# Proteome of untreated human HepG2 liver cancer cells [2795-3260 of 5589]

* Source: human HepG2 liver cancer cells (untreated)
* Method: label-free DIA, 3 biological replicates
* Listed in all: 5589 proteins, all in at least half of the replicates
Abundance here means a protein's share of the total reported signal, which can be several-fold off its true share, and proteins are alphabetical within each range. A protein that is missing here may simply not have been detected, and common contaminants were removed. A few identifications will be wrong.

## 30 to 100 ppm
* Protein AAR2 homolog (AAR2)
* ATP-binding cassette sub-family B member 10, mitochondrial (ABCB10)
* Phosphatidylserine lipase ABHD16A (ABHD16A)
* Peroxisomal acyl-coenzyme A oxidase 2 (ACOX2)
* Activity-dependent neuroprotector homeobox protein (ADNP)
* A-kinase anchor protein 13 (AKAP13)
* Fructose-bisphosphate aldolase C (ALDOC)
* Dol-P-Glc:Glc(2)Man(9)GlcNAc(2)-PP-Dol alpha-1,2-glucosyltransferase (ALG10)
* GDP-Man:Man(3)GlcNAc(2)-PP-Dol alpha-1,2-mannosyltransferase (ALG11)
* UDP-N-acetylglucosamine transferase subunit ALG13 (ALG13)
* Alpha-methylacyl-CoA racemase (AMACR)
* Anaphase-promoting complex subunit 7 (ANAPC7)
* Rabankyrin-5 (ANKFY1)
* AP-3 complex subunit sigma-1 (AP3S1)
* DNA dC->dU-editing enzyme APOBEC-3B (APOBEC3B)
* Arf-GAP with Rho-GAP domain, ANK repeat and PH domain-containing protein 1 (ARAP1)
* ADP-ribosylation factor GTPase-activating protein 2 (ARFGAP2)
* ADP-ribosylation factor GTPase-activating protein 3 (ARFGAP3)
* cAMP-regulated phosphoprotein 19 (ARPP19)
* Arylsulfatase A (ARSA)
* Asparagine synthetase [glutamine-hydrolyzing] (ASNS)
* Arginyl-tRNA--protein transferase 1 (ATE1)
* Plasma membrane calcium-transporting ATPase 4 (ATP2B4)
* Calcium-transporting ATPase type 2C member 1 (ATP2C1)
* ATPase inhibitor, mitochondrial (ATP5IF1)
* Ataxin-2 (ATXN2)
* Beta-1,4-galactosyltransferase 1 (B4GALT1)
* BAG family molecular chaperone regulator 5 (BAG5)
* 2-oxoisovalerate dehydrogenase subunit alpha, mitochondrial (BCKDHA)
* Bcl-2-like protein 1 (BCL2L1)
* D-beta-hydroxybutyrate dehydrogenase, mitochondrial (BDH1)
* Bleomycin hydrolase (BLMH)
* BolA-like protein 3 (BOLA3)
* Serine hydrolase BPHL (BPHL)
* Lys-63-specific deubiquitinase BRCC36 (BRCC3)
* Bromodomain-containing protein 7 (BRD7)
* Ashwin (C2orf49)
* C4b-binding protein alpha chain (C4BPA)
* Carbonic anhydrase 5A, mitochondrial (CA5A)
* Multifunctional protein CAD (CAD)
* Cell adhesion molecule 4 (CADM4)
* Calmodulin-regulated spectrin-associated protein 3 (CAMSAP3)
* Soluble calcium-activated nucleotidase 1 (CANT1)
* Macrophage-capping protein (CAPG)
* Calpain small subunit 1 (CAPNS1)
* Histone-arginine methyltransferase CARM1 (CARM1)
* Cysteine--tRNA ligase, cytoplasmic (CARS1)
* E3 ubiquitin-protein ligase Hakai (CBLL1)
* Cystathionine beta-synthase (CBS)
* Chromobox protein homolog 5 (CBX5)
* Coiled-coil domain-containing protein 22 (CCDC22)
* Mitochondrial potassium channel (CCDC51)
* Thyroid transcription factor 1-associated protein 26 (CCDC59)
* Coiled-coil domain-containing protein 93 (CCDC93)
* CD276 antigen (CD276)
* CD2-associated protein (CD2AP)
* CD2 antigen cytoplasmic tail-binding protein 2 (CD2BP2)
* Cell division cycle protein 20 homolog (CDC20)
* Cell division cycle protein 27 homolog (CDC27)
* Pre-mRNA-processing factor 17 (CDC40)
* CDK5 regulatory subunit-associated protein 3 (CDK5RAP3)
* Cyclin-dependent kinase 9 (CDK9)
* Cell migration-inducing and hyaluronan-binding protein (CEMIP)
* Centrosomal protein of 290 kDa (CEP290)
* Cilia- and flagella-associated protein 298 (CFAP298)
* Complement factor I (CFI)
* Chromosome alignment-maintaining phosphoprotein 1 (CHAMP1)
* Charged multivesicular body protein 1b (CHMP1B)
* N-acylneuraminate cytidylyltransferase (CMAS)
* Metal transporter CNNM3 (CNNM3)
* CCR4-NOT transcription complex subunit 10 (CNOT10)
* Conserved oligomeric Golgi complex subunit 7 (COG7)
* Ubiquinone biosynthesis monooxygenase COQ6, mitochondrial (COQ6)
* Very large A-kinase anchor protein (CRYBG3)
* Transcriptional repressor CTCF (CTCF)
* CTP synthase 2 (CTPS2)
* Pro-cathepsin H (CTSH)
* Cullin-2 (CUL2)
* Cullin-4B (CUL4B)
* Protein CUSTOS (CUSTOS)
* Spliceosome-associated protein CWC15 homolog (CWC15)
* Pre-mRNA-splicing factor CWC22 homolog (CWC22)
* DDB1- and CUL4-associated factor 13 (DCAF13)
* Deoxycytidylate deaminase (DCTD)
* Dynactin subunit 4 (DCTN4)
* DDRGK domain-containing protein 1 (DDRGK1)
* Probable ATP-dependent RNA helicase DDX28 (DDX28)
* DENN domain-containing protein 10 (DENND10)
* Density-regulated protein (DENR)
* ATP-dependent RNA helicase DHX29 (DHX29)
* Putative ATP-dependent RNA helicase DHX57 (DHX57)
* ATP-dependent RNA helicase DHX8 (DHX8)
* Death-inducer obliterator 1 (DIDO1)
* Disco-interacting protein 2 homolog B (DIP2B)
* Distal membrane-arm assembly complex protein 1 (DMAC1)
* DNA methyltransferase 1-associated protein 1 (DMAP1)
* Dystrophin (DMD)
* DnaJ homolog subfamily B member 6 (DNAJB6)
* Dolichol kinase (DOLK)
* Dipeptidyl peptidase 9 (DPP9)
* Protein C-mannosyl-transferase DPY19L1 (DPY19L1)
* Protein Dr1 (DR1)
* Desmocollin-2 (DSC2)
* Dual specificity protein phosphatase 3 (DUSP3)
* ELL-associated factor 1 (EAF1)
* E2F-associated phosphoprotein (EAPP)
* EF-hand domain-containing protein D2 (EFHD2)
* EH domain-binding protein 1 (EHBP1)
* Interferon-induced, double-stranded RNA-activated protein kinase (EIF2AK2)
* Translation initiation factor eIF2B subunit epsilon (EIF2B5)
* Eukaryotic translation initiation factor 4E type 2 (EIF4E2)
* EARP and GARP complex-interacting protein 1 (EIPR1)
* Elongin-B (ELOB)
* ENSEMBL:ENSBTAP00000037665
* Protein 4.1 (EPB41)
* Ephrin type-A receptor 2 (EPHA2)
* Epidermal growth factor receptor kinase substrate 8-like protein 3 (EPS8L3)
* General transcription and DNA repair factor IIH helicase subunit XPD (ERCC2)
* Electron transfer flavoprotein-ubiquinone oxidoreductase, mitochondrial (ETFDH)
* Envoplakin (EVPL)
* Exocyst complex component 4 (EXOC4)
* Exosome complex component RRP46 (EXOSC5)
* Constitutive coactivator of PPAR-gamma-like protein 1 (FAM120A)
* Protein FAM3C (FAM3C)
* Phenylalanine--tRNA ligase, mitochondrial (FARS2)
* FAST kinase domain-containing protein 2, mitochondrial (FASTKD2)
* Ubiquitin-like FUBI-ribosomal protein eS30 fusion protein (FAU)
* Ferrochelatase, mitochondrial (FECH)
* Tyrosine-protein kinase Fer (FER)
* Fibroblast growth factor receptor 3 (FGFR3)
* Peptidyl-prolyl cis-trans isomerase FKBP9 (FKBP9)
* FAD-dependent oxidoreductase domain-containing protein 1 (FOXRED1)
* Protein FRG1 (FRG1)
* Plasma alpha-L-fucosidase (FUCA2)
* Glucose-6-phosphatase 3 (G6PC3)
* GA-binding protein alpha chain (GABPA)
* Transcriptional repressor p66-alpha (GATAD2A)
* Glutamyl-tRNA(Gln) amidotransferase subunit B, mitochondrial (GATB)
* 1,4-alpha-glucan-branching enzyme (GBE1)
* 2-amino-3-ketobutyrate coenzyme A ligase, mitochondrial (GCAT)
* Glutaryl-CoA dehydrogenase, mitochondrial (GCDH)
* Gem-associated protein 5 (GEMIN5)
* Glutathione hydrolase 1 proenzyme (GGT1)
* DNA replication complex GINS protein PSF2 (GINS2)
* Alpha-galactosidase A (GLA)
* Cytokine-like nuclear factor N-PAC (GLYR1)
* Mannose-1-phosphate guanylyltransferase regulatory subunit alpha (GMPPA)
* Mannose-1-phosphate guanylyltransferase catalytic subunit beta (GMPPB)
* Guanine nucleotide-binding protein G(z) subunit alpha (GNAZ)
* Guanine nucleotide-binding protein subunit beta-like protein 1 (GNB1L)
* Nucleolar GTP-binding protein 2 (GNL2)
* Golgin subfamily A member 3 (GOLGA3)
* Golgin subfamily A member 5 (GOLGA5)
* Golgin subfamily A member 7 (GOLGA7)
* Protein GOLM2 (GOLM2)
* Glycerol-3-phosphate dehydrogenase 1-like protein (GPD1L)
* G-patch domain and KOW motifs-containing protein (GPKOW)
* GRIP1-associated protein 1 (GRIPAP1)
* Progranulin (GRN)
* Gasdermin-D (GSDMD)
* Glycogen synthase kinase-3 beta (GSK3B)
* Transcription initiation factor IIB (GTF2B)
* General transcription factor IIF subunit 1 (GTF2F1)
* GTP-binding protein 1 (GTPBP1)
* Translation factor GUF1, mitochondrial (GUF1)
* Guanylate kinase (GUK1)
* Glycogenin-1 (GYG1)
* HBS1-like protein (HBS1L)
* Protein deacetylase HDAC6 (HDAC6)
* Haloacid dehalogenase-like hydrolase domain-containing protein 3 (HDHD3)
* HIRA-interacting protein 3 (HIRIP3)
* HLA class I histocompatibility antigen, B alpha chain (HLA-B/HLA-H/HLA-A/…)
* 17S U2 SnRNP complex component HTATSF1 (HTATSF1)
* Immunoglobulin superfamily member 1 (IGSF1)
* Integrin-linked kinase-associated serine/threonine phosphatase 2C (ILKAP)
* Inositol monophosphatase 1 (IMPA1)
* Iron-sulfur cluster assembly 1 homolog, mitochondrial (ISCA1)
* Pre-mRNA-splicing factor ISY1 homolog (ISY1)
* E3 ubiquitin-protein ligase Itchy homolog (ITCH)
* Tyrosine-protein kinase JAK1 (JAK1)
* ER lumen protein-retaining receptor 1 (KDELR1)
* 3-ketodihydrosphingosine reductase (KDSR)
* Kinesin-like protein KIF15 (KIF15)
* L-2-hydroxyglutarate dehydrogenase, mitochondrial (L2HGDH)
* Endoribonuclease LACTB2 (LACTB2)
* Ragulator complex protein LAMTOR1 (LAMTOR1)
* Ragulator complex protein LAMTOR4 (LAMTOR4)
* LanC-like protein 2 (LANCL2)
* Lipid droplet-associated hydrolase (LDAH)
* Leucine-rich repeat-containing G-protein coupled receptor 5 (LGR5)
* Protein lin-7 homolog C (LIN7C)
* LLGL scribble cell polarity complex component 2 (LLGL2)
* Lipopolysaccharide-responsive and beige-like anchor protein (LRBA)
* Leucine-rich repeat-containing protein 1 (LRRC1)
* Volume-regulated anion channel subunit LRRC8E (LRRC8E)
* Large subunit GTPase 1 homolog (LSG1)
* Protein LSM14 homolog A (LSM14A)
* U6 snRNA-associated Sm-like protein LSm8 (LSM8)
* Tumor necrosis factor receptor superfamily member 3 (LTBR)
* Putative RNA-binding protein Luc7-like 1 (LUC7L)
* Tyrosine-protein kinase Lyn (LYN)
* Complex III assembly factor LYRM7 (LYRM7)
* Mitotic spindle assembly checkpoint protein MAD2A (MAD2L1)
* Melanoma-associated antigen D2 (MAGED2)
* Membrane-associated guanylate kinase, WW and PDZ domain-containing protein 1 (MAGI1)
* Protein MAK16 homolog (MAK16)
* Endoplasmic reticulum mannosyl-oligosaccharide 1,2-alpha-mannosidase (MAN1B1)
* Mediator of DNA damage checkpoint protein 1 (MDC1)
* Midasin (MDN1)
* 7SK snRNA methylphosphate capping enzyme (MEPCE)
* tRNA (guanine-N(7)-)-methyltransferase (METTL1)
* Alpha-1,3-mannosyl-glycoprotein 2-beta-N-acetylglucosaminyltransferase (MGAT1)
* E3 ubiquitin-protein ligase MGRN1 (MGRN1)
* Calcium uptake protein 1, mitochondrial (MICU1)
* Protein MIX23 (MIX23)
* Target of rapamycin complex subunit LST8 (MLST8)
* Corrinoid adenosyltransferase MMAB (MMAB)
* MOB-like protein phocein (MOB4)
* Molybdenum cofactor sulfurase (MOCOS)
* Mitochondrial pyruvate carrier 1 (MPC1)
* Mpv17-like protein (MPV17L)
* Myelin protein P0 (MPZ)
* MRG/MORF4L-binding protein (MRGBP)
* rRNA methyltransferase 3, mitochondrial (MRM3)
* Large ribosomal subunit protein uL10m (MRPL10)
* Large ribosomal subunit protein uL14m (MRPL14)
* Large ribosomal subunit protein bL20m (MRPL20)
* Large ribosomal subunit protein bL27m (MRPL27)
* Large ribosomal subunit protein bL32m (MRPL32)
* Large ribosomal subunit protein uL29m (MRPL47)
* Small ribosomal subunit protein uS3m (MRPS24)
* DNA mismatch repair protein Msh3 (MSH3)
* Metastasis-associated protein MTA1 (MTA1)
* Transcription termination factor 3, mitochondrial (MTERF3)
* Mitochondrial ribosome-associated GTPase 1 (MTG1)
* Serine/threonine-protein kinase mTOR (MTOR)
* Unconventional myosin-Id (MYO1D)
* N-alpha-acetyltransferase 10 (NAA10)
* N-alpha-acetyltransferase 25, NatB auxiliary subunit (NAA25)
* Alpha-N-acetylglucosaminidase (NAGLU)
* NAD(P)H-hydrate epimerase (NAXE)
* Condensin complex subunit 3 (NCAPG)
* Protein NCBP2AS2 (NCBP2AS2)
* Nuclear cap-binding protein subunit 3 (NCBP3)
* Nck-associated protein 1 (NCKAP1)
* Nicastrin (NCSTN)
* Nucleoporin NDC1 (NDC1)
* NADH dehydrogenase [ubiquinone] 1 beta subcomplex subunit 8, mitochondrial (NDUFB8)
* NADH dehydrogenase [ubiquinone] 1 subunit C2 (NDUFC2)
* Adaptin ear-binding coat-associated protein 2 (NECAP2)
* Nuclear factor of activated T-cells 5 (NFAT5)
* Nuclear factor NF-kappa-B p105 subunit (NFKB1)
* Protein Niban 2 (NIBAN2)
* 60S ribosomal export protein NMD3 (NMD3)
* Nicotinamide/nicotinic acid mononucleotide adenylyltransferase 1 (NMNAT1)
* Nitric oxide-associated protein 1 (NOA1)
* Nucleolar MIF4G domain-containing protein 1 (NOM1)
* BOS complex subunit NOMO2 (NOMO2)
* Ribosome biogenesis protein NOP53 (NOP53)
* Nucleoplasmin-2 (NPM2)
* Ribosyldihydronicotinamide dehydrogenase [quinone] (NQO2)
* 5'-nucleotidase domain-containing protein 1 (NT5DC1)
* 5'-nucleotidase domain-containing protein 2 (NT5DC2)
* 5'-nucleotidase (NT5E)
* NudC domain-containing protein 2 (NUDCD2)
* Diphosphoinositol polyphosphate phosphohydrolase 1 (NUDT3)
* Mitochondrial coenzyme A diphosphatase NUDT8 (NUDT8)
* FMR1-interacting protein NUFIP2 (NUFIP2)
* 2'-5'-oligoadenylate synthase 3 (OAS3)
* Origin recognition complex subunit 4 (ORC4)
* ORM1-like protein 3 (ORMDL3)
* Oxysterol-binding protein-related protein 11 (OSBPL11)
* Oxidation resistance protein 1 (OXR1)
* Proteasomal ATPase-associated factor 1 (PAAF1)
* Platelet-activating factor acetylhydrolase IB subunit alpha2 (PAFAH1B2)
* Platelet-activating factor acetylhydrolase IB subunit alpha1 (PAFAH1B3)
* Paralemmin-3 (PALM3)
* Protein mono-ADP-ribosyltransferase PARP4 (PARP4)
* Alpha-parvin (PARVA)
* PRKC apoptosis WT1 regulator protein (PAWR)
* Lymphokine-activated killer T-cell-originated protein kinase (PBK)
* Protein polybromo-1 (PBRM1)
* Programmed cell death protein 4 (PDCD4)
* PDZ and LIM domain protein 7 (PDLIM7)
* Na(+)/H(+) exchange regulatory cofactor NHE-RF3 (PDZK1)
* PHD finger protein 3 (PHF3)
* GPI-anchor transamidase (PIGK)
* Peptidyl-prolyl cis-trans isomerase NIMA-interacting 1 (PIN1)
* PITH domain-containing protein 1 (PITHD1)
* Serine/threonine-protein kinase N2 (PKN2)
* Phospholipase A-2-activating protein (PLAA)
* 1-phosphatidylinositol 4,5-bisphosphate phosphodiesterase gamma-1 (PLCG1)
* Xaa-Arg dipeptidase (PM20D2)
* Protein PML (PML)
* Probable thioesterase PNKD (PNKD)
* RNA-binding protein PNO1 (PNO1)
* Calcium-independent phospholipase A2-gamma (PNPLA8)
* DNA polymerase beta (POLB)
* DNA polymerase delta catalytic subunit (POLD1)
* DNA-directed RNA polymerases I and III subunit RPAC2 (POLR1D)
* DNA-directed RNA polymerase III subunit RPC3 (POLR3C)
* Nuclear envelope pore membrane protein POM 121C (POM121C/POM121)
* Suppressor of SWI4 1 homolog (PPAN)
* Peptidyl-prolyl cis-trans isomerase E (PPIE)
* Protein phosphatase 3 catalytic subunit alpha (PPP3CA)
* Serine/threonine-protein phosphatase 6 regulatory subunit 3 (PPP6R3)
* Peptidylprolyl isomerase domain and WD repeat-containing protein 1 (PPWD1)
* Basic salivary proline-rich protein 3 (PRB3)
* Salivary acidic proline-rich phosphoprotein 1/2 (PRH1)
* 5'-AMP-activated protein kinase catalytic subunit alpha-1 (PRKAA1)
* Protein kinase C iota type (PRKCI)
* Prospero homeobox protein 1 (PROX1)
* Protein PRRC2A (PRRC2A)
* Proteasome subunit beta type-8 (PSMB8)
* Proteasome subunit beta type-9 (PSMB9)
* 26S proteasome non-ATPase regulatory subunit 10 (PSMD10)
* 26S proteasome non-ATPase regulatory subunit 5 (PSMD5)
* 26S proteasome non-ATPase regulatory subunit 9 (PSMD9)
* Proteasome activator complex subunit 4 (PSME4)
* Protein tyrosine phosphatase type IVA 1 (PTP4A1)
* Phosphatidylglycerophosphatase and protein-tyrosine phosphatase 1 (PTPMT1)
* Tyrosine-protein phosphatase non-receptor type 2 (PTPN2)
* Transcriptional activator protein Pur-alpha (PURA)
* Pseudouridylate synthase 7 homolog (PUS7)
* Periodic tryptophan protein 1 homolog (PWP1)
* Glutaminyl-peptide cyclotransferase-like protein (QPCTL)
* Rab11 family-interacting protein 1 (RAB11FIP1)
* Ras-related protein Rab-24 (RAB24)
* Geranylgeranyl transferase type-2 subunit alpha (RABGGTA)
* Ran-binding protein 10 (RANBP10)
* Probable arginine--tRNA ligase, mitochondrial (RARS2)
* Putative RNA-binding protein 15B (RBM15B)
* RNA-binding protein 42 (RBM42)
* RNA 3'-terminal phosphate cyclase-like protein (RCL1)
* Transcription factor p65 (RELA)
* RAB11-binding protein RELCH (RELCH)
* RNA exonuclease 4 (REXO4)
* Ribosomal oxygenase 1 (RIOX1)
* E3 ubiquitin-protein ligase BRE1A (RNF20)
* Roundabout homolog 1 (ROBO1)
* Replication protein A 32 kDa subunit (RPA2)
* Replication protein A 14 kDa subunit (RPA3)
* RNA polymerase II-associated protein 3 (RPAP3)
* Ribonuclease P protein subunit p30 (RPP30)
* Regulation of nuclear pre-mRNA domain-containing protein 2 (RPRD2)
* Ribosomal protein S6 kinase beta-1 (RPS6KB1)
* Ribonucleoside-diphosphate reductase subunit M2 (RRM2)
* RRP15-like protein (RRP15)
* Ribosomal RNA processing protein 36 homolog (RRP36)
* RNA polymerase-associated protein RTF1 homolog (RTF1)
* Replication termination factor 2 (RTF2)
* SAC3 domain-containing protein 1 (SAC3D1)
* Protein SCAF11 (SCAF11)
* Secretory carrier-associated membrane protein 1 (SCAMP1)
* Epimerase family protein SDR39U1 (SDR39U1)
* Protein transport protein Sec23B (SEC23B)
* SEC23-interacting protein (SEC23IP)
* Methanethiol oxidase (SELENBP1)
* Selenoprotein F (SELENOF)
* Septin-8 (SEPTIN8)
* Serine incorporator 3 (SERINC3)
* Serpin B9 (SERPINB9)
* Seizure 6-like protein 2 (SEZ6L2)
* Splicing factor 3B subunit 5 (SF3B5)
* Sideroflexin-4 (SFXN4)
* Alpha-sarcoglycan (SGCA)
* Sedoheptulokinase (SHPK)
* Superkiller complex protein 2 (SKIC2)
* Superkiller complex protein 8 (SKIC8)
* Solute carrier family 12 member 7 (SLC12A7)
* Solute carrier family 23 member 2 (SLC23A2)
* Solute carrier family 26 member 6 (SLC26A6)
* Long-chain fatty acid transport protein 4 (SLC27A4)
* Solute carrier family 2, facilitated glucose transporter member 2 (SLC2A2)
* Zinc transporter ZIP11 (SLC39A11)
* Solute carrier family 41 member 3 (SLC41A3)
* Large neutral amino acids transporter small subunit 4 (SLC43A2)
* Sodium- and chloride-dependent neutral and basic amino acid transporter B(0+) (SLC6A14)
* Y+L amino acid transporter 2 (SLC7A6)
* STE20-like serine/threonine-protein kinase (SLK)
* SAFB-like transcription modulator (SLTM)
* Pre-mRNA-splicing factor SLU7 (SLU7)
* Small acidic protein (SMAP)
* SWI/SNF-related matrix-associated actin-dependent regulator of chromatin subfamily B member 1 (SMARCB1)
* Survival motor neuron protein (SMN1)
* Beta-2-syntrophin (SNTB2)
* Sorting nexin-12 (SNX12)
* Sorting nexin-2 (SNX2)
* Sorting nexin-3 (SNX3)
* Sorting nexin-6 (SNX6)
* Sperm-associated antigen 7 (SPAG7)
* Spastin (SPAST)
* S1 RNA-binding domain-containing protein 1 (SRBD1)
* Proto-oncogene tyrosine-protein kinase Src (SRC)
* RNA polymerase II subunit A C-terminal domain phosphatase SSU72 (SSU72)
* Serine/threonine-protein kinase 26 (STK26)
* STE20/SPS1-related proline-alanine-rich protein kinase (STK39)
* Spermatid perinuclear RNA-binding protein (STRBP)
* Syntaxin-18 (STX18)
* Syntaxin-3 (STX3)
* Syntaxin-binding protein 3 (STXBP3)
* SUN domain-containing protein 1 (SUN1)
* Antigen peptide transporter 1 (TAP1)
* Deoxyribonuclease TATDN1 (TATDN1)
* Tubulin-specific chaperone C (TBCC)
* Tubulin-specific chaperone D (TBCD)
* Tudor and KH domain-containing protein (TDRKH)
* Testis-expressed protein 10 (TEX10)
* Transforming growth factor-beta-induced protein ig-h3 (TGFBI)
* TGF-beta receptor type-2 (TGFBR2)
* THO complex subunit 6 (THOC6)
* Talin-2 (TLN2)
* Transmembrane protein 208 (TMEM208)
* Transmembrane protein 209 (TMEM209)
* Transmembrane protein 70, mitochondrial (TMEM70)
* Transmembrane protein 87A (TMEM87A)
* Tropomodulin-3 (TMOD3)
* Thioredoxin-related transmembrane protein 4 (TMX4)
* Target of Myb1 membrane trafficking protein (TOM1)
* Mitochondrial import receptor subunit TOM7 homolog (TOMM7)
* TP53-binding protein 1 (TP53BP1)
* Tropomyosin alpha-1 chain (TPM1)
* Tumor protein p63-regulated gene 1-like protein (TPRG1L)
* EKC/KEOPS complex subunit TPRKB (TPRKB)
* Tripartite motif-containing protein 26 (TRIM26)
* Cdc42-interacting protein 4 (TRIP10)
* tRNA (guanine(26)-N(2))-dimethyltransferase (TRMT1)
* tRNA (uracil-5-)-methyltransferase homolog A (TRMT2A)
* Tetratricopeptide repeat protein 19, mitochondrial (TTC19)
* Tubulin gamma-1 chain (TUBG1)
* Golgi apparatus membrane protein TVP23 homolog C (TVP23C/TVP23B)
* Thioredoxin, mitochondrial (TXN2)
* Ubiquitin-like modifier-activating enzyme 5 (UBA5)
* Ubiquitin-conjugating enzyme E2 E3 (UBE2E3)
* Ubiquitin-conjugating enzyme E2 G2 (UBE2G2)
* Ubiquitin-conjugating enzyme E2 Z (UBE2Z)
* Ubiquitin-protein ligase E3A (UBE3A)
* Ubiquitin conjugation factor E4 A (UBE4A)
* Ubiquitin-like protein 5 (UBL5)
* Ubiquitin recognition factor in ER-associated degradation protein 1 (UFD1)
* Uracil-DNA glycosylase (UNG)
* Regulator of nonsense transcripts 2 (UPF2)
* Ubiquinol-cytochrome c reductase complex assembly factor 2 (UQCC2)
* Vesicle transport protein USE1 (USE1)
* Ubiquitin carboxyl-terminal hydrolase 11 (USP11)
* Ubiquitin carboxyl-terminal hydrolase 24 (USP24)
* Ubiquitin carboxyl-terminal hydrolase 36 (USP36)
* Intermembrane lipid transfer protein VPS13A (VPS13A)
* Vacuolar protein sorting-associated protein 28 homolog (VPS28)
* Vacuolar protein sorting-associated protein 45 (VPS45)
* Vesicle transport through interaction with t-SNAREs homolog 1B (VTI1B)
* Actin-binding protein WASF2 (WASF2)
* Putative WAS protein family homolog 3 (WASH3P/WASH2P)
* WASH complex subunit 2A (WASHC2A)
* DNA repair protein complementing XP-C cells (XPC)
* Exportin-7 (XPO7)
* Exportin-T (XPOT)
* Xylulose kinase (XYLB)
* Protein YIF1B (YIF1B)
* Synaptobrevin homolog YKT6 (YKT6)
* Zinc finger CCHC domain-containing protein 7 (ZCCHC7)
* Zinc finger protein 346 (ZNF346)
* E3 ubiquitin-protein ligase ZNF598 (ZNF598)
* Zinc finger protein 706 (ZNF706)
* Centromere/kinetochore protein zw10 homolog (ZW10)
* Zyxin (ZYX)